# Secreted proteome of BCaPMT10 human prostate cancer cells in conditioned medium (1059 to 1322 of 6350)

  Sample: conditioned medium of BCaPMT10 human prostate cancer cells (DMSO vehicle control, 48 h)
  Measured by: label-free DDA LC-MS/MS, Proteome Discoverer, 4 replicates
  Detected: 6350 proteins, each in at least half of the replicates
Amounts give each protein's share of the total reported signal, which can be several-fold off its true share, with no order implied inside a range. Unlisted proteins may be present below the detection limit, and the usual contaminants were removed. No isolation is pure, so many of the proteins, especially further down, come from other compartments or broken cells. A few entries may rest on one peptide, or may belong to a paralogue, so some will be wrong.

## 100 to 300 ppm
Adenylosuccinate synthetase isozyme 2 (ADSS2) [P30520]; Fructose-bisphosphate aldolase C (ALDOC) [P09972]; Adipocyte plasma membrane-associated protein (APMAP) [Q9HDC9]; ADP-ribosylation factor 3 (ARF3) [P61204]; ADP-ribosylation factor 4 (ARF4) [P18085]; ADP-ribosylation factor 5 (ARF5) [P84085]; Actin-related protein 2/3 complex subunit 2 (ARPC2) [O15144]; ATP synthase F(1) complex subunit gamma, mitochondrial (ATP5F1C) [P36542]; Beta-1,4-glucuronyltransferase 1 (B4GAT1) [O43505]; Bcl-2-associated transcription factor 1 (BCLAF1) [Q9NYF8]; Biorientation of chromosomes in cell division protein 1-like 2 (BOD1L2) [Q8IYS8]; eIF5-mimic protein 1 (BZW2) [Q9Y6E2]; Macrophage-capping protein (CAPG) [P40121]; Caprin-1 (CAPRIN1) [Q14444]; Calpastatin (CAST) [P20810]; Carbonyl reductase [NADPH] 1 (CBR1) [P16152]; Collagen and calcium-binding EGF domain-containing protein 1 (CCBE1) [Q6UXH8]; Membrane cofactor protein (CD46) [P15529]; CD81 antigen (CD81) [P60033]; CCAAT/enhancer-binding protein alpha (CEBPA) [P49715]; CCAAT/enhancer-binding protein zeta (CEBPZ) [Q03701]; Clathrin light chain B (CLTB) [P09497]; 2',3'-cyclic-nucleotide 3'-phosphodiesterase (CNP) [P09543].
Collagen alpha-1(XVII) chain (COL17A1) [Q9UMD9]; Cold shock domain-containing protein E1 (CSDE1) [O75534]; CYFIP-related Rac1 interactor A (CYRIA) [Q9H0Q0]; Acyl-CoA-binding protein (DBI) [P07108]; Dynactin subunit 1 (DCTN1) [Q14203]; Epithelial discoidin domain-containing receptor 1 (DDR1) [Q08345]; H/ACA ribonucleoprotein complex subunit DKC1 (DKC1) [O60832]; Dihydrolipoyl dehydrogenase, mitochondrial (DLD) [P09622]; DnaJ homolog subfamily A member 2 (DNAJA2) [O60884]; DnaJ homolog subfamily B member 2 (DNAJB2) [P25686]; DNA (cytosine-5)-methyltransferase 1 (DNMT1) [P26358]; Probable rRNA-processing protein EBP2 (EBNA1BP2) [Q99848]; Enoyl-CoA delta isomerase 1, mitochondrial (ECI1) [P42126]; Ephrin-A1 (EFNA1) [P20827]; Eukaryotic translation initiation factor 3 subunit G (EIF3G) [O75821]; ELAV-like protein 1 (ELAVL1) [Q15717]; S-formylglutathione hydrolase (ESD) [P10768]; Phenylalanine--tRNA ligase beta subunit (FARSB) [Q9NSD9]; Follistatin-related protein 3 (FSTL3) [O95633]; RNA-binding protein FXR1 (FXR1) [P51114]; G kinase-anchoring protein 1 (GKAP1) [Q5VSY0]; Golgi apparatus protein 1 (GLG1) [Q92896]; Guanine nucleotide-binding protein G(o) subunit alpha (GNAO1) [P09471].
Guanine nucleotide-binding protein G(I)/G(S)/G(T) subunit beta-3 (GNB3) [P16520]; Glutathione peroxidase 3 (GPX3) [P22352]; GrpE protein homolog 1, mitochondrial (GRPEL1) [Q9HAV7]; Histone H3-7 (H3-7) [Q5TEC6]; Adenosine 5'-monophosphoramidase HINT1 (HINT1) [P49773]; Hexokinase-1 (HK1) [P19367]; HLA class I histocompatibility antigen, alpha chain G (HLA-G) [P17693]; Hydroxysteroid dehydrogenase-like protein 2 (HSDL2) [Q6YN16]; Basement membrane-specific heparan sulfate proteoglycan core protein (HSPG2) [P98160]; Isoleucine--tRNA ligase, cytoplasmic (IARS1) [P41252]; Intercellular adhesion molecule 2 (ICAM2) [P13598]; Isocitrate dehydrogenase [NADP], mitochondrial (IDH2) [P48735]; Isocitrate dehydrogenase [NAD] subunit alpha, mitochondrial (IDH3A) [P50213]; Interleukin-18 (IL18) [Q14116]; Integrin alpha-V (ITGAV) [P06756]; Voltage-gated delayed rectifier potassium channel KCNH8 (KCNH8) [Q96L42]; Ladinin-1 (LAD1) [O00515]; Cytosol aminopeptidase (LAP3) [P28838]; Protein LSM12 (LSM12) [Q3MHD2]; Putative RNA-binding protein Luc7-like 2 (LUC7L2) [Q9Y383]; LYR motif-containing protein 9 (LYRM9) [A8MSI8]; S-methyl-5'-thioadenosine phosphorylase (MTAP) [Q13126]; E3 ubiquitin-protein ligase MYCBP2 (MYCBP2) [O75592].
Nectin-2 (NECTIN2) [Q92692]; Omega-amidase NIT2 (NIT2) [Q9NQR4]; BOS complex subunit NOMO2 (NOMO2) [Q5JPE7]; BOS complex subunit NOMO3 (NOMO3) [P69849]; NUAK family SNF1-like kinase 1 (NUAK1) [O60285]; Nucleobindin-2 (NUCB2) [P80303]; Nuclear pore complex protein Nup153 (NUP153) [P49790]; Obscurin (OBSCN) [Q5VST9]; Obg-like ATPase 1 (OLA1) [Q9NTK5]; Succinyl-CoA:3-ketoacid coenzyme A transferase 1, mitochondrial (OXCT1) [P55809]; Xaa-Pro dipeptidase (PEPD) [P12955]; Pinin (PNN) [Q9H307]; DNA-directed RNA polymerase II subunit RPB7 (POLR2G) [P62487]; NADPH--cytochrome P450 reductase (POR) [P16435]; Peptidyl-prolyl cis-trans isomerase F, mitochondrial (PPIF) [P30405]; Protein arginine N-methyltransferase 5 (PRMT5) [O14744]; Brain-specific serine protease 4 (PRSS22) [Q9GZN4]; Proteasome subunit alpha-type 8 (PSMA8) [Q8TAA3]; Proteasome subunit beta type-4 (PSMB4) [P28070]; 26S proteasome non-ATPase regulatory subunit 13 (PSMD13) [Q9UNM6]; Pyrroline-5-carboxylate reductase 1, mitochondrial (PYCR1) [P32322]; Ras-related protein Rab-1A (RAB1A) [P62820]; Ras-related protein Rab-5C (RAB5C) [P51148].
DNA repair protein RAD50 (RAD50) [Q92878]; UL16-binding protein 6 (RAET1L) [Q5VY80]; E3 SUMO-protein ligase RanBP2 (RANBP2) [P49792]; RNA-binding protein 4 (RBM4) [Q9BWF3]; ATP-dependent DNA helicase Q1 (RECQL) [P46063]; RNA exonuclease 4 (REXO4) [Q9GZR2]; Large ribosomal subunit protein eL38 (RPL38) [P63173]; Putative ribosomal protein eS10-like (RPS10P5) [Q9NQ39]; Arginine/serine-rich coiled-coil protein 2 (RSRC2) [Q7L4I2]; Small COPII coat GTPase SAR1A (SAR1A) [Q9NR31]; Sideroflexin-1 (SFXN1) [Q9H9B4]; S-phase kinase-associated protein 1 (SKP1) [P63208]; Solute carrier family 12 member 6 (SLC12A6) [Q9UHW9]; Mitochondrial adenyl nucleotide antiporter SLC25A24 (SLC25A24) [Q6NUK1]; SWI/SNF-related matrix-associated actin-dependent regulator of chromatin subfamily E member 1 (SMARCE1) [Q969G3]; Structural maintenance of chromosomes protein 4 (SMC4) [Q9NTJ3]; Signal peptidase complex subunit 2 (SPCS2) [Q15005]; Signal peptidase complex subunit 3 (SPCS3) [P61009]; Translocon-associated protein subunit delta (SSR4) [P51571]; Double-stranded RNA-binding protein Staufen homolog 1 (STAU1) [O95793]; Serine/threonine-protein kinase 24 (STK24) [Q9Y6E0]; Succinate--CoA ligase [ADP-forming] subunit beta, mitochondrial (SUCLA2) [Q9P2R7]; Succinate--CoA ligase [GDP-forming] subunit beta, mitochondrial (SUCLG2) [Q96I99].
Small ubiquitin-related modifier 4 (SUMO4) [Q6EEV6]; Transcriptional enhancer factor TEF-4 (TEAD2) [Q15562]; Transforming growth factor beta-1 proprotein (TGFB1) [P01137]; Transforming growth factor beta-2 proprotein (TGFB2) [P61812]; THO complex subunit 2 (THOC2) [Q8NI27]; Mitochondrial import inner membrane translocase subunit TIM44 (TIMM44) [O43615]; Transmembrane 9 superfamily member 4 (TM9SF4) [Q92544]; Transformer-2 protein homolog beta (TRA2B) [P62995]; Translocating chain-associated membrane protein 1 (TRAM1) [Q15629]; Tetratricopeptide repeat protein 4 (TTC4) [O95801]; Titin (TTN) [Q8WZ42]; Splicing factor U2AF 65 kDa subunit (U2AF2) [P26368]; Vesicle-associated membrane protein-associated protein A (VAPA) [Q9P0L0]; Vesicle-associated membrane protein-associated protein B/C (VAPB) [O95292]; WD repeat and HMG-box DNA-binding protein 1 (WDHD1) [O75717].

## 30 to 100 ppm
Alpha-aminoadipic semialdehyde dehydrogenase (ALDH7A1) [P49419]; THO complex subunit 4 (ALYREF) [Q86V81]; Ankyrin repeat domain-containing protein 30A (ANKRD30A) [Q9BXX3]; AP-1 complex subunit beta-1 (AP1B1) [Q10567]; Actin-related protein 2/3 complex subunit 1B (ARPC1B) [O15143]; Actin-related protein 2/3 complex subunit 3 (ARPC3) [O15145]; ATPase family AAA domain-containing protein 3A (ATAD3A) [Q9NVI7]; All-trans retinoic acid-induced differentiation factor (ATRAID) [Q6UW56]; Flavin reductase (NADPH) (BLVRB) [P30043]; BolA-like protein 2 (BOLA2) [Q9H3K6]; Complement component 1 Q subcomponent-binding protein, mitochondrial (C1QBP) [Q07021]; Carbonic anhydrase 2 (CA2) [P00918]; Soluble calcium-activated nucleotidase 1 (CANT1) [Q8WVQ1]; Calpain-1 catalytic subunit (CAPN1) [P07384]; Cerebellin-4 (CBLN4) [Q9NTU7]; Cell cycle and apoptosis regulator protein 2 (CCAR2) [Q8N163]; CCN family member 2 (CCN2) [P29279]; Cilia- and flagella-associated protein 251 (CFAP251) [Q8TBY9].
Clathrin light chain A (CLTA) [P09496]; UMP-CMP kinase (CMPK1) [P30085]; Cytochrome c oxidase subunit 5A, mitochondrial (COX5A) [P20674]; Carboxypeptidase A2 (CPA2) [P48052]; Probable serine carboxypeptidase CPVL (CPVL) [Q9H3G5]; Cellular retinoic acid-binding protein 1 (CRABP1) [P29762]; Casein kinase II subunit beta (CSNK2B) [P67870]; Cystatin-B (CSTB) [P04080]; Collagen triple helix repeat-containing protein 1 (CTHRC1) [Q96CG8]; Catenin alpha-2 (CTNNA2) [P26232]; Drebrin-like protein (DBNL) [Q9UJU6]; Probable ATP-dependent RNA helicase DDX27 (DDX27) [Q96GQ7]; Probable ATP-dependent RNA helicase DDX46 (DDX46) [Q7L014]; Dynein axonemal assembly factor 5 (DNAAF5) [Q86Y56]; Deoxyribonuclease-2-alpha (DNASE2) [O00115]; Eukaryotic translation initiation factor 3 subunit F (EIF3F) [O00303]; Eukaryotic translation initiation factor 3 subunit H (EIF3H) [O15372]; Eukaryotic translation initiation factor 3 subunit J (EIF3J) [O75822].
Protein enabled homolog (ENAH) [Q8N8S7]; Eukaryotic peptide chain release factor subunit 1 (ETF1) [P62495]; Electron transfer flavoprotein subunit beta (ETFB) [P38117]; Exostosin-1 (EXT1) [Q16394]; Protein FAM98B (FAM98B) [Q52LJ0]; Protocadherin Fat 1 (FAT1) [Q14517]; Filamin-C (FLNC) [Q14315]; RNA-binding protein FUS (FUS) [P35637]; Glutamate--cysteine ligase regulatory subunit (GCLM) [P48507]; Guanine deaminase (GDA) [Q9Y2T3]; Gem-associated protein 4 (GEMIN4) [P57678]; GRB10-interacting GYF protein 2 (GIGYF2) [Q6Y7W6]; Glyoxalase domain-containing protein 4 (GLOD4) [Q9HC38]; Glutaredoxin-3 (GLRX3) [O76003]; Histone H2A type 2-B (H2AC21) [Q8IUE6]; Histone H2A.V (H2AZ2) [Q71UI9]; Histone H3.1t (H3-4) [Q16695]; Haloacid dehalogenase-like hydrolase domain-containing 5 (HDHD5) [Q9BXW7].
Non-histone chromosomal protein HMG-14 (HMGN1) [P05114]; Heterogeneous nuclear ribonucleoprotein D-like (HNRNPDL) [O14979]; Heterochromatin protein 1-binding protein 3 (HP1BP3) [Q5SSJ5]; Peroxisomal multifunctional enzyme type 2 (HSD17B4) [P51659]; Insulin-like growth factor 2 mRNA-binding protein 2 (IGF2BP2) [Q9Y6M1]; Importin-4 (IPO4) [Q8TEX9]; E3 ubiquitin-protein ligase Itchy homolog (ITCH) [Q96J02]; Sickle tail protein homolog (KIAA1217) [Q5T5P2]; Laminin subunit beta-2 (LAMB2) [P55268]; Delta(14)-sterol reductase LBR (LBR) [Q14739]; Low-density lipoprotein receptor-related protein 5 (LRP5) [O75197]; Low-density lipoprotein receptor-related protein 8 (LRP8) [Q14114]; MTOR-associated protein MEAK7 (MEAK7) [Q6P9B6]; LRP chaperone MESD (MESD) [Q14696]; MHC class I polypeptide-related sequence B (MICB) [Q29980]; Multiple inositol polyphosphate phosphatase 1 (MINPP1) [Q9UNW1]; Matrix metalloproteinase-23 (MMP23B) [O75900]; Myelin protein zero-like protein 2 (MPZL2) [O60487].
Small ribosomal subunit protein bS6m (MRPS6) [P82932]; Metastasis-associated protein MTA2 (MTA2) [O94776]; Bifunctional methylenetetrahydrofolate dehydrogenase/cyclohydrolase, mitochondrial (MTHFD2) [P13995]; Unconventional myosin-Ie (MYO1E) [Q12965]; Unconventional myosin-If (MYO1F) [O00160]; Nucleosome assembly protein 1-like 4 (NAP1L4) [Q99733]; Nck-associated protein 1 (NCKAP1) [Q9Y2A7]; Nucleolar protein 58 (NOP58) [Q9Y2X3]; Puromycin-sensitive aminopeptidase-like protein (NPEPPSL1) [A6NEC2]; Cleavage and polyadenylation specificity factor subunit 5 (NUDT21) [O43809]; Nuclear pore complex protein Nup93 (NUP93) [Q8N1F7]; Nuclear pore complex protein Nup98-Nup96 (NUP98) [P52948]; OCIA domain-containing protein 2 (OCIAD2) [Q56VL3]; Serine/threonine-protein kinase PAK 2 (PAK2) [Q13177]; Pyridoxal kinase (PDXK) [O00764]; ATP-dependent 6-phosphofructokinase, platelet type (PFKP) [Q01813]; Phosphate-regulating neutral endopeptidase PHEX (PHEX) [P78562]; Pleckstrin homology-like domain family B member 1 (PHLDB1) [Q86UU1].
Tissue-type plasminogen activator (PLAT) [P00750]; Perilipin-3 (PLIN3) [O60664]; Serine/threonine-protein phosphatase 6 regulatory subunit 3 (PPP6R3) [Q5H9R7]; 26S proteasome non-ATPase regulatory subunit 3 (PSMD3) [O43242]; Parathymosin (PTMS) [P20962]; Tyrosine-protein phosphatase non-receptor type 1 (PTPN1) [P18031]; Poly(U)-binding-splicing factor PUF60 (PUF60) [Q9UHX1]; Ras-related protein Rab-2A (RAB2A) [P61019]; Ras-related protein Rab-35 (RAB35) [Q15286]; Ras-related protein Rap-1b (RAP1B) [P61224]; Ras-related protein Rap-1b-like protein (RAP1BL) [A6NIZ1]; RNA-binding protein 4B (RBM4B) [Q9BQ04]; Putative ribosomal protein uL13-like (RPL13AP3) [Q6NVV1]; Large ribosomal subunit protein P1 (RPLP1) [P05386]; Protein S100-A16 (S100A16) [Q96FQ6]; Ribosome maturation protein SBDS (SBDS) [Q9Y3A5]; Protein transport protein Sec23A (SEC23A) [Q15436]; Protein transport protein Sec61 subunit alpha isoform 1 (SEC61A1) [P61619].
Splicing factor 1 (SF1) [Q15637]; Splicing factor 3A subunit 3 (SF3A3) [Q12874]; Nucleotide exchange factor SIL1 (SIL1) [Q9H173]; Homeobox protein SIX5 (SIX5) [Q8N196]; Neutral amino acid transporter B(0) (SLC1A5) [Q15758]; Mitochondrial glutamate carrier 1 (SLC25A22) [Q9H936]; SWI/SNF-related matrix-associated actin-dependent regulator of chromatin subfamily A member 5 (SMARCA5) [O60264]; Putative small nuclear ribonucleoprotein G-like protein 15 (SNRPGP15) [A8MWD9]; Sorbitol dehydrogenase (SORD) [Q00796]; Spectrin beta chain, non-erythrocytic 4 (SPTBN4) [Q9H254]; Dolichyl-diphosphooligosaccharide--protein glycosyltransferase subunit STT3A (STT3A) [P46977]; TATA-binding protein-associated factor 2N (TAF15) [Q92804]; Protein TFG (TFG) [Q92734]; Tropomodulin-3 (TMOD3) [Q9NYL9]; Thioredoxin-related transmembrane protein 1 (TMX1) [Q9H3N1]; E3 ubiquitin/ISG15 ligase TRIM25 (TRIM25) [Q14258]; Tubulin beta-3 chain (TUBB3) [Q13509]; Twisted gastrulation protein homolog 1 (TWSG1) [Q9GZX9].
Ubiquitin carboxyl-terminal hydrolase 11 (USP11) [P51784]; Ubiquitin carboxyl-terminal hydrolase 5 (USP5) [P45974]; Vacuolar protein sorting-associated protein 35 (VPS35) [Q96QK1]; VPS35 endosomal protein-sorting factor-like (VPS35L) [Q7Z3J2]; WD repeat-containing protein 87 (WDR87) [Q6ZQQ6]; Pre-mRNA-splicing regulator WTAP (WTAP) [Q15007]; Y-box-binding protein 2 (YBX2) [Q9Y2T7]; Zinc finger protein 143 (ZNF143) [P52747].